**Small molecules in a chicken-flavour ramen seasoning**

The seasoning powder from chicken-flavour instant ramen was extracted with ethanol and profiled by reversed-phase liquid chromatography with tandem mass spectrometry in positive ion mode. Such seasonings are blends of salt, flavour enhancers, spices and colourings, and compounds were named by library matching of fragment spectra.

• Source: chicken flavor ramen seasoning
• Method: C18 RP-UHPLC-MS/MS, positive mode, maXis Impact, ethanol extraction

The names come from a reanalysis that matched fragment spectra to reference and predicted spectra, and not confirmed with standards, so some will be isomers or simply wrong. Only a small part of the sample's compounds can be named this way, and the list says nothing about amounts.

• Bisdemethoxycurcumin
• Curcumin
• Demethoxycurcumin
• Feruloyltyramine
• Phenylalanine
• Piperanine
• Piperlonguminine
• Pipernonaline
• Piperolein B
• Piperylin
• Sinapine
• Tyrosine

Curcumin, demethoxycurcumin and bisdemethoxycurcumin are the curcuminoids of turmeric, often used for colour. Piperanine, piperlonguminine, pipernonaline, piperolein B and piperylin are pepper amides. Sinapine is a choline ester typical of mustard and other brassica seeds.